**TCDM_00263 (Uncharacterized protein) in Trypanosoma cruzi [V5C206]**

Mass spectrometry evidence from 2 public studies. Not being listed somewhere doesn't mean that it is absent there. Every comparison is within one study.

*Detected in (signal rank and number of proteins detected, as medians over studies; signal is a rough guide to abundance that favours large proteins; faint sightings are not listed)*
* cultured cells (Trypanosoma cruzi with Rattus norvegicus); rank 790 of 3100 (1 study)
* cultured cells; rank 1700 of 3400 (2 studies, 1700 to 1800)

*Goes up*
* Trypanosoma cruzi Sylvio X10 metacyclic trypomastigotes purified from culture vs Trypanosoma cruzi Sylvio X10 epimastigotes from axenic culture | metacyclic trypomastigotes vs epimastigotes | 1.8-fold (n=4)
* Trypanosoma cruzi Sylvio X10 amastigotes purified from infected H9-C2 cardiomyocyte cultures vs Trypanosoma cruzi Sylvio X10 epimastigotes from axenic culture | amastigotes vs epimastigotes | 3.1-fold (n=4)
* Trypanosoma cruzi Sylvio X10 cell culture-derived trypomastigotes from infected H9-C2 cardiomyocyte cultures vs Trypanosoma cruzi Sylvio X10 epimastigotes from axenic culture | cell-derived trypomastigotes vs epimastigotes | 2-fold (n=4)